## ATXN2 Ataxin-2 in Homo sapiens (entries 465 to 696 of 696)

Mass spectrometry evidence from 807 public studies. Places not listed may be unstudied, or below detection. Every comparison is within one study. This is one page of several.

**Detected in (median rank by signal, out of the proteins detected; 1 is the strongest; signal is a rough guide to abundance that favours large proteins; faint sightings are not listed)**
DKFZ-BT66 cells  #3400 of 5700 (1 study)
MM.1S cells  #3800 of 6900 (4 studies, 3500 to 4100)
dentate gyrus  #3200 of 4900 (1 study)
IMR-90 cells  #3900 of 7500 (1 study)
nasal epithelium ALI culture (Homo sapiens with Severe acute respiratory syndrome coronavirus 2)  #3000 of 4300 (1 study)
RPMI-8226 cells  #3600 of 6200 (2 studies, 3000 to 4200)
colorectal cancer organoids  #3600 of 6300 (2 studies, 3300 to 3900)
LUHMES cells  #3200 of 4700 (2 studies, 2600 to 3800)
AMO-1 cells  #3300 of 5300 (1 study)
HEK293A cells  #3100 of 4400 (1 study)
OPM-2 cells  #4200 of 8100 (1 study)
interventricular septum  #3400 of 5400 (1 study)
N/TERT-1 keratinocytes  #3800 of 6900 (1 study)
brain  #3500 of 5700 (2 studies, 3500 to 3600)
patient-derived tumoroids  #3800 of 6600 (1 study)
OVCAR-3 cells  #4400 of 8700 (2 studies, 3900 to 4900)
iPSC-derived cardiac cells  #3900 of 6800 (1 study)
lung tumor  #4000 of 6800 (2 studies, 3300 to 4600)
exocrine pancreas  #4000 of 6700 (1 study)
monocyte-derived macrophages  #3700 of 5800 (4 studies, 3300 to 4200)
myocardium  #3800 of 6000 (1 study)
Capan-2 cells  #3400 of 4900 (1 study)
iPSC-derived macrophages  #4100 of 7200 (2 studies, 3100 to 5200)
AGS cells  #3600 of 5300 (3 studies, 3100 to 3900)
SW1463 cells  #4600 of 8600 (1 study)
temporal cortex  #3700 of 5300 (1 study)
peripheral blood leukemia cells  #3700 of 5500 (1 study)
anterior lens capsule  #3700 of 5500 (1 study)
VL-17A cells  #4000 of 6100 (1 study)
peripheral blood mononuclear cells  #3900 of 5900 (1 study)
CD4+ T cells  #4500 of 7700 (2 studies, 4500 to 4600)
intestinal epithelial cell monolayers  #3800 of 5500 (1 study)
intestinal organoid monolayers (Homo sapiens with microbial community)  #4100 of 6300 (1 study)
prostate cancer organoids  #4300 of 7100 (1 study)
jejunal enteroids  #4300 of 6700 (1 study)
transplanted colon organoids  #4400 of 6700 (1 study)
skin organoid epidermis  #4600 of 7100 (1 study)
microglia  #4800 of 7200 (1 study)
mammary xenograft tumor (Homo sapiens with Mus musculus)  #5100 of 8100 (1 study)
mobilized peripheral blood CD34+ cells  #5200 of 8300 (1 study)
leukemic stem/progenitor cells  #5400 of 7800 (1 study)
head and neck squamous cell carcinoma tumor  #6300 of 9200 (1 study)

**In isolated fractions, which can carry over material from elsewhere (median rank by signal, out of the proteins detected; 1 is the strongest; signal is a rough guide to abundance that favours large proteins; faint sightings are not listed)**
fibroblasts, organelles (Homo sapiens with Murine respirovirus)  #500 of 6700 (1 study)
fibroblasts, organelles  #560 of 6700 (1 study)
MCF-12F cells, mitochondria  #440 of 2100 (1 study)
K562 cells, NP-40-soluble fraction  #740 of 5400 (1 study)
Huh7 cells, cytoplasm  #770 of 5700 (1 study)
HEK293F cells, sucrose cushion pellet  #470 of 2000 (1 study)
HEK293T cells, microsomes  #940 of 6400 (1 study)
fibroblasts, nucleus  #1200 of 6600 (1 study)
fibroblasts, nucleus (Homo sapiens with Murine respirovirus)  #1300 of 6600 (1 study)
virions (Zaire ebolavirus with Homo sapiens)  #960 of 3300 (1 study)
fibroblasts, cytosol  #1500 of 6100 (1 study)
fibroblasts, cytosol (Homo sapiens with Murine respirovirus)  #1600 of 5900 (1 study)
HBEC34-KT cells, culture medium  #1500 of 5000 (1 study)
HEK293F cells, cytoplasm  #1700 of 5700 (1 study)
cerebral cortex, microvessels  #1700 of 6100 (1 study)
IMR-90 cells, insoluble fraction  #1900 of 7300 (1 study)
angular gyrus, sarkosyl-insoluble fraction  #2200 of 7500 (1 study)
engineered vascular tissue, ECM-enriched extract (guanidine)  #2300 of 7800 (1 study)

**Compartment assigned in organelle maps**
nucleus (UniProt gives cytoplasm)  U2OS cells, NCI-H1975 cells, THP-1 cells
ribosome  iNeurons, CFBE41o- cells

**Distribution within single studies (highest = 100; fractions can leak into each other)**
hepatic stellate cells 100, hepatocytes 98, liver sinusoidal endothelial cells 65, Kupffer cells 6
UT-7 cells 100, HEL92.1.7 cells 85, SET-2 cells 70, NB4 cells 62, down to SD-1 cells 12
SK-N-AS cells 100, HEK293T cells 84, CAL-33 cells 62, Jurkat cells 38
PLC/PRF/5 cells 100, HLF cells 89, HLE cells 83, SNU-182 cells 77, down to SNU-387 cells 44
BLM cells 100, K562 cells 84, SK-MEL-2 cells 76, SK-MEL-147 cells 71, down to MCF7 cells 35
PLC/PRF/5 cells 100, HLF cells 88, HLE cells 83, SNU-182 cells 77, down to SNU-387 cells 43
fractions of HEK293T cells: microsomes 100, whole 52, REEP5-positive ER membrane vesicles 30
fractions of HEK293T cells: microsomes 100, whole 33, SEC61b-positive ER membrane vesicles 19

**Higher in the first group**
human 22Rv1 prostate cancer cells vs human RWPE-1 benign prostate epithelial cells; 22Rv1 prostate cancer cells vs benign RWPE-1 cells, both in MEM: 1.5× (n=3)
primary B cells isolated from human peripheral blood and cultured; EBV infection (2 days) vs uninfected: 2× (n=3)
primary B cells isolated from human peripheral blood and cultured; EBV infection (4 days) vs uninfected: 2.2× (n=3)
primary B cells isolated from human peripheral blood and cultured; EBV infection (7 days) vs uninfected: 2× (n=3)
primary B cells isolated from human peripheral blood and cultured; EBV infection (14 days) vs uninfected: 1.9× (n=3)
primary B cells isolated from human peripheral blood and cultured; EBV infection (28 days) vs uninfected: 2.1× (n=3)
surgically resected breast tissue from patients with triple-negative breast cancer; triple-negative breast tumor vs matched adjacent non-tumor tissue: 1.6× (n=9)
human BT-549 breast cancer cells vs human MCF-10A breast epithelial cells; BT-549 triple-negative breast cancer cells vs non-tumorigenic MCF-10A cells: 2× (n=9)
human EW-7 Ewing sarcoma cells with doxycycline-inducible EWSR1-FLI1 shRNA; doxycycline-induced EWSR1-FLI1 knockdown vs untreated: 1.9× (n=3)
human HCT116 colorectal carcinoma cells; auranofin vs untreated control: 1.6× (n=3)
urea-soluble insoluble fraction of human HEK293 cells transfected with huntingtin exon 1 constructs; Httex1 72Q vs Httex1 16Q: 28× (n=3)
urea-soluble insoluble fraction of human HEK293 cells transfected with huntingtin exon 1 constructs; Httex1 72Q-GFP vs GFP alone: 18× (n=3)
human hiPSC-derived Ngn2-induced neurons vs human hiPSCs; Ngn2-induced neurons (18 days) vs hiPSCs: 1.6× (n=2)
liver tissue from patients with hepatocellular carcinoma; hepatocellular carcinoma tumor vs adjacent non-tumor tissue: 1.7× (n=124)
human LNCaP cells grown in charcoal-stripped serum medium; 10 nM R1881 vs ethanol vehicle: 1.5× (n=3)
soluble nuclear fraction of human MB135 myoblasts with inducible PABPN1 Ala16; doxycycline-induced expanded PABPN1 (Ala16) vs vehicle: 1.8× (n=3)
human MDA-MB-231 breast cancer cells vs human MCF-10A breast epithelial cells; MDA-MB-231 triple-negative breast cancer cells vs non-tumorigenic MCF-10A cells: 2× (n=9)
human MNT-1 melanoma cells; NPC1 knockout vs wild type: 1.8× (n=3)
in vitro differentiated human SGBS adipocytes; rosiglitazone vs DMSO (8 days): 1.6× (n=3)
human SKOV3-IP1 ovarian cancer cells; 500 nM decitabine vs untreated: 1.5× (n=3)
human SUM159 breast cancer cells; MZ1-resistant vs parental: 2.3× (n=4)

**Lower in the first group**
brain organoids derived from human induced pluripotent stem cells; prototypic OROV BeAn infection vs mock: 1.6× (n=3)
frontal cortex tissue homogenates from human donors; cerebral amyloid angiopathy vs non-demented controls (Braak 0-3): 1.6× (n=5)
human HEK293T cells; MG132 vs DMSO in cysteine-free medium: 1.5× (n=4)
3D spheroids of primary human hepatocytes; serum-free substitute vs fetal bovine serum at seeding, 3 weeks culture: 3.4× (n=4)
human HMC3 microglial cells; Torin2 (24 h) vs DMSO: 1.5× (n=3)
human imBMEP-A immortalized bone marrow erythroid progenitor cells; day 7 vs day 0 of differentiation: 7.1× (n=8)
H9 human embryonic stem cells differentiating into induced neurons by NGN2 induction; day 2 vs day 0 of neuronal differentiation: 1.5× (n=2)
H9 human embryonic stem cells differentiating into induced neurons by NGN2 induction; day 4 vs day 0 of neuronal differentiation: 1.4× (n=2)
H9 human embryonic stem cells differentiating into induced neurons by NGN2 induction; day 6 vs day 0 of neuronal differentiation: 1.4× (n=2)
day-12 induced neurons derived from human H9 embryonic stem cells; ATG12 knockout vs wild type: 1.4× (n=3)
human KOLF2.1J iPSCs differentiated into neurons in culture; day 3 of neuronal differentiation vs undifferentiated iPSCs: 2× (n=5)
human KOLF2.1J iPSCs differentiated into neurons in culture; day 7 of neuronal differentiation vs undifferentiated iPSCs: 2× (n=5)
human NGN3-inducible iPSC-derived neurons (NGN3m line) differentiated in culture; day 3 vs day 0 of doxycycline-induced NGN3 differentiation: 2× (n=3)
human NGN3-inducible iPSC-derived neurons (NGN3m line) differentiated in culture; day 5 vs day 0 of doxycycline-induced NGN3 differentiation: 3.2× (n=3)
human NGN3-inducible iPSC-derived neurons (NGN3m line) differentiated in culture; day 5 vs day 3 of doxycycline-induced NGN3 differentiation: 1.6× (n=3)
human Ff-I01 iPSCs differentiated into hepatocyte-like cells in 2D culture; day 7 of differentiation vs day 0 iPSCs: 1.3× (n=3)
immortalized human KM155C25 skeletal muscle satellite cells; differentiation day 4 (96 h) vs proliferating myoblasts (day -1): 1.3× (n=3)
human MDA-MB-231 triple-negative breast cancer cells; radioresistant vs parental (radiosensitive): 1.9× (n=3)
human MOLM-14 acute myeloid leukemia cells; 100 nM crenolanib vs DMSO control: 1.3× (n=3)
primary human myotubes differentiated in culture from skeletal muscle myoblasts in serum-free medium; day 10 vs day 1 of differentiation, with IGF1: 1.6× (n=4)
human RD embryonal rhabdomyosarcoma cells; STAU1 knockdown vs control: 1.9× (n=3)
human ReNcell neural stem cells differentiated into neurons; day 18 vs day 0 of neuronal induction, 3D culture: 1.4× (n=2)

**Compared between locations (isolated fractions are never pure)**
Homo sapiens CD4+ T cells; nucleus vs cytosol, resting cells: 3.4× lower (n=3)
Homo sapiens CD4+ T cells; membrane/organelle fraction vs cytosol, resting cells: 1.7× lower (n=3)
Homo sapiens; fibroblasts vs iPSCs: 1.5× higher (n=3)
Homo sapiens; foreskin fibroblasts vs H9 embryonic stem cells: 1.4× higher (n=3)
Homo sapiens; foreskin fibroblasts vs HS980 embryonic stem cells: 1.5× higher (n=3)
Homo sapiens HEK293F cells; nuclear fraction vs cytoplasmic fraction: 2.1× lower (n=4)
human HEK293T cells expressing cleavable epitope-tagged REEP5; microsomes vs cell lysate: 1.9× higher (n=3)
human HEK293T cells expressing cleavable epitope-tagged SEC61b; microsomes vs cell lysate: 2.9× higher (n=3)
Homo sapiens; hSYN1::dTomato+ neurons vs SOX2::EGFP+ progenitors at day 40: 1.3× higher (n=3)
Homo sapiens; PC3 vs 22RV1 cells, both vehicle controls in full medium: 2.3× lower (n=2)

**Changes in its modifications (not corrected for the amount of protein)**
K893 acetylation (Q99700): human HAP1 cells; HDAC3 knockout with catalytically inactive HDAC3 vs wild type: 1.9× higher (n=3)
S207 phosphorylation (Q99700): human cardiac myocytes (HCM) in culture; 10% serum (10 min) vs untreated: 2.7× higher (n=4)
S466 phosphorylation (Q99700): human retinal pigment epithelial cells; USP7 inhibitor (4 h) vs untreated: 1.3× higher (n=2)
S466 phosphorylation (Q99700): differentiated human SGBS adipocytes at day 12; 2 µM rosiglitazone vs solvent control: 3.7× higher (n=4)
S466 phosphorylation (Q99700): human U251 glioblastoma cells; 10 µM L41 (72 h) vs untreated: 1.7× lower (n=4)
S478 phosphorylation (Q99700): human NCI-H358 lung cancer cells; MRTX1257 (24 h) vs DMSO: 2.1× higher (n=4)
S478 phosphorylation (Q99700): human MIA PaCa-2 pancreatic cancer cells; MRTX1257 (24 h) vs DMSO: 1.7× higher (n=4)
S478 phosphorylation (Q99700): human pluripotent stem cells differentiating into cerebral organoids; 8 days vs 0 min of differentiation: 1.9× higher (n=4)
S478 phosphorylation (Q99700): human SW837 colorectal cancer cells; MRTX1257 (24 h) vs DMSO: 1.4× higher (n=4)
S508 phosphorylation (Q99700): human ML-1 cells; 10% serum (10 min) vs untreated: 1.9× lower (n=4)
S508 phosphorylation (Q99700): human retinal pigment epithelial cells; USP7 inhibitor (2 h) vs untreated: 1.4× higher (n=3)
S508 phosphorylation (Q99700): human retinal pigment epithelial cells; USP7 inhibitor (4 h) vs untreated: 2.1× higher (n=2)
S508 phosphorylation (Q99700): human retinal pigment epithelial cells; okadaic acid vs untreated: 5.5× higher (n=3)
S513 phosphorylation (Q99700): human PANC-1 pancreatic carcinoma cells; vvDD-IL2 vaccinia virus infection vs mock: 1.3× lower (n=4)
S523 phosphorylation (Q99700): human BT-474 cells; 10% serum (10 min) vs untreated: 12× higher (n=4)
S554 phosphorylation (Q99700): human BT-474 cells; 10% serum (10 min) vs untreated: 2.1× lower (n=4)
S554 phosphorylation (Q99700): human DLD-1 cells; 10% serum (10 min) vs untreated: 5.3× lower (n=4)
S597 phosphorylation (Q99700): human MIA PaCa-2 cells; 10% serum (10 min) vs untreated: 130× lower (n=4)
S616 phosphorylation (Q99700): human HEK293 cells; 14H SGK inhibitor vs DMSO, both with IGF1: 1.4× lower (n=3)
S616 phosphorylation (Q99700): human retinal pigment epithelial cells; okadaic acid vs untreated: 2.8× higher (n=3)
S616 phosphorylation (Q99700): human RPE-1 retinal pigment epithelial cells; DYRK1A(WT)-SFB overexpression vs parental: 1.3× higher (n=4)
S616 phosphorylation (Q99700): human RPE-1 retinal pigment epithelial cells; kinase-dead DYRK1A(K188R)-SFB vs wild-type DYRK1A-SFB overexpression: 1.3× lower (n=4)
S624 phosphorylation (Q99700): human BL-2 Burkitt lymphoma cells; 30 min anti-IgM stimulation vs unstimulated, both with DMSO solvent: 1.8× lower (n=2)
S624 phosphorylation (Q99700): washed blood platelets from healthy adult volunteers; CRP-XL (10 µg/ml, 5 min) vs resting: 2.4× lower (n=5)
S624 phosphorylation (Q99700): human cardiac myocytes (HCM) in culture; 10% serum (10 min) vs untreated: 2× lower (n=4)
S624 phosphorylation (Q99700): human DLD-1 cells; 10% serum (10 min) vs untreated: 2.3× lower (n=4)
S624 phosphorylation (Q99700): human HaCaT cells; 10% serum (10 min) vs untreated: 4.7× lower (n=4)
S624 phosphorylation (Q99700): human HCT116 cells; Salmonella infection (30 min) vs uninfected: 3.1× lower (n=3)
S624 phosphorylation (Q99700): human HCT116 cells; Salmonella infection for 2 h vs 30 min: 2.1× higher (n=3)
S624 phosphorylation (Q99700): human HEK293 cells; 14H SGK inhibitor vs DMSO, both with IGF1: 2.1× lower (n=3)
S624 phosphorylation (Q99700): human HMEC-1 microvascular endothelial cells; calcium ionophore-derived EVs (30 min) vs PBS: 1.6× lower (n=3)
S624 phosphorylation (Q99700): human retinal pigment epithelial cells; okadaic acid vs untreated: 4.9× higher (n=3)
S624 phosphorylation (Q99700): differentiated human SGBS adipocytes at day 12 vs human SGBS preadipocytes; differentiated adipocytes (solvent) vs preadipocytes: quantified only in preadipocytes (n=4)
S642 phosphorylation (Q99700): human cardiac myocytes (HCM) in culture; 10% serum (10 min) vs untreated: 3× lower (n=4)
S642 phosphorylation (Q99700): human DLD-1 cells; 10% serum (10 min) vs untreated: 13× higher (n=4)
S642 phosphorylation (Q99700): human hepatocellular carcinoma cells, phosphopeptide-enriched; glucagon vs vehicle: quantified only in glucagon (n=4)
S642 phosphorylation (Q99700): human ML-1 cells; 10% serum (10 min) vs untreated: 1.9× higher (n=4)
S642 phosphorylation (Q99700): human OVCAR5 ovarian cancer cells; cisplatin for 24 h vs untreated, V5 control cells: 2.5× lower (n=4)
S642 phosphorylation (Q99700): human OVCAR5 ovarian cancer cells; cisplatin for 24 h vs untreated, V5-CT45 cells: 2.4× lower (n=4)
S667 phosphorylation (Q99700): human RPE1 epithelial cells; DYRK1B-SFB overexpression (doxycycline, 36 h) vs DYRK1B control line: 1.5× higher (n=2)
S667 and/or S669 phosphorylation (Q99700): differentiated human SGBS adipocytes at day 12; 2 µM rosiglitazone vs solvent control: 2× higher (n=4)
S684 phosphorylation (Q99700): human cardiac myocytes (HCM) in culture; 10% serum (10 min) vs untreated: 1.7× lower (n=4)
S684 phosphorylation (Q99700): human PANC-1 pancreatic carcinoma cells; vvDD-IL2 vaccinia virus infection vs mock: 1.4× lower (n=4)
S697 phosphorylation (Q99700): human HaCaT cells; 10% serum (10 min) vs untreated: 87× higher (n=4)
S728 phosphorylation (Q99700): human cardiac myocytes (HCM) in culture; 10% serum (10 min) vs untreated: 2× lower (n=4)
S728 phosphorylation (Q99700): human HaCaT cells; 10% serum (10 min) vs untreated: 1.7× lower (n=4)
S728 phosphorylation (Q99700): human skin-derived mast cells cultured from skin; SCF (8 min) vs untreated: 4.6× lower (n=3)
S728 phosphorylation (Q99700): human skin-derived mast cells cultured from skin; SCF (30 min) vs untreated: 4.2× lower (n=3)
S728 phosphorylation (Q99700): human skin-derived mast cells cultured from foreskin tissue; SCF (8 min) vs untreated: 4.6× lower (n=3)
S728 phosphorylation (Q99700): human skin-derived mast cells cultured from foreskin tissue; SCF (30 min) vs untreated: 4.2× lower (n=3)
S744 phosphorylation (Q99700): human BL-2 Burkitt lymphoma cells; 30 min anti-IgM stimulation vs unstimulated, both with DMSO solvent: 2.9× lower (n=2)
S758 phosphorylation (Q99700): human PANC-1 pancreatic carcinoma cells; vvDD-IL2 vaccinia virus infection vs mock: 1.4× lower (n=4)
S772 phosphorylation (Q99700): human MIA PaCa-2 pancreatic cancer cells; MRTX1257 (24 h) vs DMSO: 1.5× lower (n=4)
S772 phosphorylation (Q99700): human PANC-1 pancreatic carcinoma cells; vvDD-IL2 vaccinia virus infection vs mock: 1.3× lower (n=4)
S772 phosphorylation (Q99700): human retinal pigment epithelial cells; okadaic acid vs untreated: 1.6× lower (n=3)
S772 phosphorylation (Q99700): human pluripotent stem cells differentiating into cerebral organoids; 4 days vs 0 min of differentiation: 1.4× lower (n=4)
S772 phosphorylation (Q99700): human pluripotent stem cells differentiating into cerebral organoids; 8 days vs 0 min of differentiation: 1.3× lower (n=4)
S772 phosphorylation (Q99700): human SW-480 colorectal adenocarcinoma cells; LB-100 (4 µM, 12 h) vs untreated: 1.5× lower (n=4)
S772 phosphorylation (Q99700): human SW837 colorectal cancer cells; MRTX1257 (24 h) vs DMSO: 1.3× lower (n=4)
S772 phosphorylation (Q99700): human SW837 colorectal cancer cells; MRTX1257 (72 h) vs DMSO: 1.6× lower (n=4)
S772 phosphorylation (Q99700): human U251 glioblastoma cells; 10 µM L41 (72 h) vs untreated: 1.5× lower (n=4)
S784 phosphorylation (Q99700): human 5637 bladder cancer cells; hypoxia and glucose deprivation vs normoxia and glucose-replete: 2.2× lower (n=3)
S784 phosphorylation (Q99700): human A549-ACE2 cells; SARS-CoV-2 infection (24 h) vs mock: 2.6× lower (n=3)
S784 phosphorylation (Q99700): human MIA PaCa-2 pancreatic cancer cells; MRTX1257 (24 h) vs DMSO: 1.4× lower (n=4)
S784 phosphorylation (Q99700): human OVCAR5 ovarian cancer cells; cisplatin for 24 h vs untreated, V5-CT45 cells: 2.3× lower (n=4)
S784 phosphorylation (Q99700): human skin-derived mast cells cultured from skin; SCF (8 min) vs untreated: 3.6× lower (n=3)
S784 phosphorylation (Q99700): human skin-derived mast cells cultured from skin; SCF (30 min) vs untreated: 2.3× lower (n=3)
S784 phosphorylation (Q99700): human skin-derived mast cells cultured from foreskin tissue; SCF (8 min) vs untreated: 3.6× lower (n=3)
S784 phosphorylation (Q99700): human skin-derived mast cells cultured from foreskin tissue; SCF (30 min) vs untreated: 2.3× lower (n=3)
S784 phosphorylation (Q99700): human pluripotent stem cells differentiating into cerebral organoids; 4 days vs 0 min of differentiation: 1.5× lower (n=4)
S784 phosphorylation (Q99700): human pluripotent stem cells differentiating into cerebral organoids; 8 days vs 0 min of differentiation: 1.5× lower (n=4)
S784 phosphorylation (Q99700): human SW-480 colorectal adenocarcinoma cells; LB-100 (4 µM, 12 h) vs untreated: 1.7× higher (n=4)
S784 phosphorylation (Q99700): human SW837 colorectal cancer cells; MRTX1257 (72 h) vs DMSO: 1.3× lower (n=4)
S814 phosphorylation (Q99700): human BT-474 cells; 10% serum (10 min) vs untreated: 33× lower (n=4)
S814 phosphorylation (Q99700): human cardiac myocytes (HCM) in culture; 10% serum (10 min) vs untreated: 2.5× lower (n=4)
S814 phosphorylation (Q99700): human ML-1 cells; 10% serum (10 min) vs untreated: 10× lower (n=4)
S856 phosphorylation (Q99700): differentiated human SGBS adipocytes at day 12; 2 µM rosiglitazone vs solvent control: 5.5× higher (n=4)
S856 phosphorylation (Q99700): differentiated human SGBS adipocytes at day 12 vs human SGBS preadipocytes; differentiated adipocytes (solvent) vs preadipocytes: 5× lower (n=4)
S857 phosphorylation (Q99700): differentiated human SGBS adipocytes at day 12; 2 µM rosiglitazone vs solvent control: 6× higher (n=4)
S861 phosphorylation (Q99700): human 5637 bladder cancer cells; hypoxia and glucose deprivation vs normoxia and glucose-replete: 1.6× higher (n=3)
S861 and/or S865 phosphorylation (Q99700): differentiated human SGBS adipocytes at day 12; 2 µM rosiglitazone vs solvent control: 5.8× higher (n=4)
S865 phosphorylation (Q99700): human cardiac myocytes (HCM) in culture; 10% serum (10 min) vs untreated: 1.6× higher (n=4)
S865 phosphorylation (Q99700): human DLD-1 cells; 10% serum (10 min) vs untreated: 1.8× higher (n=4)
S882 phosphorylation (Q99700): human PANC-1 pancreatic carcinoma cells; vvDD-IL2 vaccinia virus infection vs mock: 2.5× higher (n=4)
S888 phosphorylation (Q99700): human BL-2 Burkitt lymphoma cells; 30 min anti-IgM stimulation vs unstimulated, both with DMSO solvent: 1.7× lower (n=2)
S889 phosphorylation (Q99700): human HCT116 cells; Salmonella infection (30 min) vs uninfected: 1.9× lower (n=3)
S889 phosphorylation (Q99700): human HCT116 cells; Salmonella infection (2 h) vs uninfected: 2.3× lower (n=3)
S889 phosphorylation (Q99700): human MIA PaCa-2 pancreatic cancer cells; MRTX1257 (24 h) vs DMSO: 1.4× lower (n=4)
S889 phosphorylation (Q99700): human SW-480 colorectal adenocarcinoma cells; LB-100 (4 µM, 12 h) vs untreated: 1.9× higher (n=4)
T580 phosphorylation (Q99700): human cardiac myocytes (HCM) in culture; 10% serum (10 min) vs untreated: 2.2× lower (n=4)
T580 phosphorylation (Q99700): human DLD-1 cells; 10% serum (10 min) vs untreated: 2.3× lower (n=4)
T580 phosphorylation (Q99700): human HaCaT cells; 10% serum (10 min) vs untreated: 2.8× lower (n=4)
T666 phosphorylation (Q99700): human PANC-1 pancreatic carcinoma cells; vvDD-IL2 vaccinia virus infection vs mock: 1.4× lower (n=4)
T666 phosphorylation (Q99700): human RPE-1 retinal pigment epithelial cells; DYRK1A(WT)-SFB overexpression vs parental: 2.7× higher (n=4)
T666 phosphorylation (Q99700): human RPE-1 retinal pigment epithelial cells; kinase-dead DYRK1A(K188R)-SFB vs wild-type DYRK1A-SFB overexpression: 2.3× lower (n=4)
T672 phosphorylation (Q99700): human RPE1 epithelial cells; DYRK1B-SFB overexpression (doxycycline, 36 h) vs DYRK1B control line: 2× higher (n=2)
T741 phosphorylation (Q99700): human BL-2 Burkitt lymphoma cells; 30 min anti-IgM stimulation vs unstimulated, both with DMSO solvent: 2× lower (n=2)
T741 phosphorylation (Q99700): washed blood platelets from healthy adult volunteers; CRP-XL (10 µg/ml, 5 min) vs resting: 2.3× lower (n=5)
T741 phosphorylation (Q99700): human PANC-1 pancreatic carcinoma cells; vvDD-IL2 vaccinia virus infection vs mock: 1.4× lower (n=4)
T741 phosphorylation (Q99700): human retinal pigment epithelial cells; USP7 inhibitor (2 h) vs untreated: 1.4× lower (n=3)
T741 phosphorylation (Q99700): human RPE1 epithelial cells; DYRK1B-SFB overexpression (doxycycline, 36 h) vs DYRK1B control line: 2.2× higher (n=2)
T741 phosphorylation (Q99700): human RPE-1 retinal pigment epithelial cells; DYRK1A(WT)-SFB overexpression vs parental: 2.5× higher (n=4)
T741 phosphorylation (Q99700): human RPE-1 retinal pigment epithelial cells; kinase-dead DYRK1A(K188R)-SFB vs wild-type DYRK1A-SFB overexpression: 2.6× lower (n=4)
T771 phosphorylation (Q99700): human retinal pigment epithelial cells; okadaic acid vs untreated: 1.6× lower (n=3)
T771 phosphorylation (Q99700): human pluripotent stem cells differentiating into cerebral organoids; 4 days vs 0 min of differentiation: 1.4× lower (n=4)
T771 phosphorylation (Q99700): human pluripotent stem cells differentiating into cerebral organoids; 8 days vs 0 min of differentiation: 1.4× lower (n=4)
Y263 phosphorylation (Q99700): human BT-474 cells; 10% serum (10 min) vs untreated: 5.3× lower (n=4)
Y454 phosphotyrosine (Q99700): human TMD8 lymphoma cells expressing BTK; pirtobrutinib vs DMSO in wild-type BTK cells: 2.5× lower (n=2)
Y454 phosphotyrosine (Q99700): human TMD8 lymphoma cells expressing BTK; pirtobrutinib vs DMSO in BTK L528W cells: 7.6× lower (n=3)